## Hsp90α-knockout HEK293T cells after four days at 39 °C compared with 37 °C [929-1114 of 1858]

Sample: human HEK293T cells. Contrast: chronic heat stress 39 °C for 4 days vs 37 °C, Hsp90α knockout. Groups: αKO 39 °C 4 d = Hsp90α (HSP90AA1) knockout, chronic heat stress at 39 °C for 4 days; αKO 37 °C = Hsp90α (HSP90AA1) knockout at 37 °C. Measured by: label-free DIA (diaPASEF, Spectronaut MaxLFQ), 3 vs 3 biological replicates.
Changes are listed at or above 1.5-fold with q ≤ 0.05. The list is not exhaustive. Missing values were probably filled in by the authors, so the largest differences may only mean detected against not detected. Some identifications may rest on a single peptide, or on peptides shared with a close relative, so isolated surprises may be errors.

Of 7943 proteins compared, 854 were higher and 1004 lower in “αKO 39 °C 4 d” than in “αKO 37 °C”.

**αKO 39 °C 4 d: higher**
gene	protein_id	fold	same_direction_in
BCAM	P50895	1.8×	3/3
SDCBP	O00560	1.8×	3/3
C11orf54	Q9H0W9	1.8×	3/3
CES3	Q6UWW8	1.8×	3/3
ACYP1	P07311	1.8×	3/3
CALU	O43852	1.8×	3/3
SAT2	Q96F10	1.8×	3/3
CCDC90B	Q9GZT6	1.8×	3/3
NFYC	Q13952	1.8×	3/3
HINT3	Q9NQE9	1.8×	3/3
TRMT10A	Q8TBZ6	1.8×	3/3
RHOT1	Q8IXI2	1.8×	3/3
UXS1	Q8NBZ7	1.8×	3/3
RAB4B	P61018	1.7×	3/3
RNF4	P78317	1.7×	3/3
TMPPE	Q6ZT21	1.7×	3/3
KIF18B	Q86Y91	1.7×	3/3
ARHGAP27	Q6ZUM4	1.7×	3/3
TGOLN2	O43493	1.7×	3/3
YIF1B	Q5BJH7	1.7×	3/3
ATL1	Q8WXF7	1.7×	3/3
MINDY3	Q9H8M7	1.7×	3/3
MIS12	Q9H081	1.7×	3/3
GPC3	P51654	1.7×	3/3
HMGCL	P35914	1.7×	3/3
SUGP2	Q8IX01	1.7×	3/3
FBXO38	Q6PIJ6	1.7×	3/3
TCTN3	Q6NUS6	1.7×	3/3
LAMA3	Q16787	1.7×	3/3
RUFY1	Q96T51	1.7×	3/3
ATL3	Q6DD88	1.7×	3/3
LAMA5	O15230	1.7×	3/3
GPR180	Q86V85	1.7×	3/3
LEMD2	Q8NC56	1.7×	3/3
TMEM263	Q8WUH6	1.7×	3/3
NME1	P15531	1.7×	3/3
CHSY1	Q86X52	1.7×	3/3
SECISBP2L	Q93073	1.7×	3/3
SAP30L	Q9HAJ7	1.7×	3/3
PI4K2A	Q9BTU6	1.7×	3/3
COL4A2	P08572	1.7×	3/3
GBF1	Q92538	1.7×	3/3
LMAN2	Q12907	1.7×	3/3
GBE1	Q04446	1.7×	3/3
BRF2	Q9HAW0	1.7×	3/3
LRRC4B	Q9NT99	1.7×	3/3
CENPI	Q92674	1.7×	3/3
MAST3	O60307	1.7×	3/3
CNN2	Q99439	1.7×	3/3
SELENBP1	Q13228	1.7×	3/3
FHL1	Q5JXI8	1.7×	3/3
LARP6	Q9BRS8	1.7×	3/3
GORASP1	Q9BQQ3	1.7×	3/3
CTSV	O60911	1.7×	3/3
PEDS1	A5PLL7	1.7×	3/3
DNAJB11	Q9UBS4	1.7×	3/3
TEX264	Q9Y6I9	1.7×	3/3
GLT8D1	Q68CQ7	1.7×	3/3
DDB2	Q92466	1.7×	3/3
ARMC9	Q7Z3E5	1.7×	3/3
SEPTIN8	Q92599	1.7×	3/3
GIPC3	Q8TF64	1.7×	3/3
PPM1D	O15297	1.7×	3/3
TWSG1	Q9GZX9	1.7×	3/3
RBM4B	Q9BQ04	1.7×	3/3
GSTM2	P28161	1.7×	3/3
CRYL1	Q9Y2S2	1.7×	3/3
SLC39A11	Q8N1S5	1.7×	3/3
CTSB	P07858	1.7×	3/3
TMEM68	Q96MH6	1.7×	3/3
FAM50A	Q14320	1.7×	3/3
COL4A1	P02462	1.7×	3/3
CLCC1	Q96S66	1.7×	3/3
CBX5	P45973	1.7×	3/3
ITM2B	Q9Y287	1.7×	3/3
CCDC91	Q7Z6B0	1.7×	3/3
BPGM	P07738	1.7×	3/3
PHC1	P78364	1.7×	3/3
AGPAT1	Q99943	1.7×	3/3
ITGB1	P05556	1.7×	3/3
QPRT	Q15274	1.7×	3/3
EIF4EBP2	Q13542	1.7×	3/3
TUSC3	Q13454	1.7×	3/3
GMNN	O75496	1.7×	3/3
HSP90B1	P14625	1.7×	3/3
BAG3	O95817	1.7×	3/3
DNAJB14	Q8TBM8	1.7×	3/3
CD46	R4GN18	1.7×	3/3
B4GAT1	O43505	1.7×	3/3
APLP2	Q06481	1.7×	3/3
PPP1R9A	Q9ULJ8	1.7×	3/3
MOB3A	Q96BX8	1.7×	3/3
GPX8	Q8TED1	1.7×	3/3

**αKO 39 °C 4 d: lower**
gene	accession	fold	same_direction_in
NECTIN1	Q15223	1.9×	3/3
DDX27	Q96GQ7	1.9×	3/3
GPT2	Q8TD30	1.9×	3/3
XPA	P23025	1.9×	3/3
TMEM223	A0PJW6	1.9×	3/3
MRPL30	Q8TCC3	1.9×	3/3
OXNAD1	Q96HP4	1.9×	3/3
MRPL50	Q8N5N7	1.9×	3/3
MRPL15	Q9P015	1.9×	3/3
NIFK	Q9BYG3	1.8×	3/3
LACTB	P83111	1.8×	3/3
TTC8	Q8TAM2	1.8×	3/3
FBRSL1	Q9HCM7	1.8×	3/3
PLXNA1	Q9UIW2	1.8×	3/3
CYCS	P99999	1.8×	3/3
MRPL57	Q9BQC6	1.8×	3/3
MRPS12	O15235	1.8×	3/3
GNL2	Q13823	1.8×	3/3
ANGEL1	Q9UNK9	1.8×	3/3
UQCC6	Q69YU5	1.8×	3/3
H3C1	P68431	1.8×	3/3
BUD23	O43709	1.8×	3/3
NAT10	Q9H0A0	1.8×	3/3
MRPL54	Q6P161	1.8×	3/3
MRPS9	P82933	1.8×	3/3
PNO1	Q9NRX1	1.8×	3/3
THAP4	Q8WY91	1.8×	3/3
METTL1	Q9UBP6	1.8×	3/3
DZIP3	Q86Y13	1.8×	3/3
UBN2	Q6ZU65	1.8×	3/3
TATDN2	Q93075	1.8×	3/3
AP5M1	Q9H0R1	1.8×	3/3
ENSEMBL:ENSBTAP00000024462	ENSEMBL:ENSBTAP00000024462	1.8×	3/3
NAA25	Q14CX7	1.8×	3/3
RPF1	Q9H9Y2	1.8×	3/3
EML3	Q32P44	1.8×	3/3
PACC1	Q9H813	1.8×	3/3
DDHD2	O94830	1.8×	3/3
WDR89	Q96FK6	1.8×	3/3
SLC4A7	Q9Y6M7	1.8×	3/3
DNAJC25-GNG10	A0A024R161	1.8×	3/3
NGDN	Q8NEJ9	1.8×	3/3
CDH1	P12830	1.8×	3/3
TMEM129	A0AVI4	1.8×	3/3
RPL35	P42766	1.8×	3/3
TEAD4	Q15561	1.8×	3/3
RIF1	Q5UIP0	1.8×	3/3
SKA1	Q96BD8	1.8×	3/3
MRPS31	Q92665	1.8×	3/3
FTSJ1	Q9UET6	1.8×	3/3
CDC45	O75419	1.8×	3/3
C19orf47	Q8N9M1	1.8×	3/3
CLN6	Q9NWW5	1.8×	3/3
BAZ1A	Q9NRL2	1.8×	3/3
ELAC2	Q9BQ52	1.8×	3/3
MIEF1	L0R8F8	1.8×	3/3
DPH5	Q9H2P9	1.8×	3/3
MRI1	Q9BV20	1.8×	3/3
CEBPZ	Q03701	1.8×	3/3
KIAA0586	Q9BVV6	1.8×	3/3
TRAF7	Q6Q0C0	1.8×	3/3
FBXO21	O94952	1.8×	3/3
N4BP2L2	Q92802	1.8×	3/3
NT5DC3	Q86UY8	1.8×	3/3
UGT8	Q16880	1.8×	3/3
MRPL16	Q9NX20	1.8×	3/3
TDP1	Q9NUW8	1.8×	3/3
DMXL2	Q8TDJ6	1.8×	3/3
MRPL38	Q96DV4	1.8×	3/3
MRPL43	Q8N983	1.8×	3/3
GHDC	Q8N2G8	1.8×	3/3
MRPL19	P49406	1.8×	3/3
RPF2	Q9H7B2	1.8×	3/3
CENPB	P07199	1.8×	3/3
SRSF5	Q13243	1.8×	3/3
PTCD3	Q96EY7	1.8×	3/3
RIOK3	O14730	1.8×	3/3
RRP7A	Q9Y3A4	1.8×	3/3
MRPL13	Q9BYD1	1.8×	3/3
TTC39C	Q8N584	1.8×	3/3
MRPS34	P82930	1.8×	3/3
LCMT2	O60294	1.8×	3/3
ABCE1	P61221	1.8×	3/3
COQ3	Q9NZJ6	1.8×	3/3
BRIX1	Q8TDN6	1.8×	3/3
SEC11C	Q9BY50	1.8×	3/3
MRPL9	Q9BYD2	1.8×	3/3
MRPL45	Q9BRJ2	1.8×	3/3
UQCR10	Q9UDW1	1.8×	3/3
PRRT4	C9JH25	1.8×	3/3
PYCR3	Q53H96	1.8×	3/3
METTL17	Q9H7H0	1.8×	3/3
H1-6	P22492	1.8×	3/3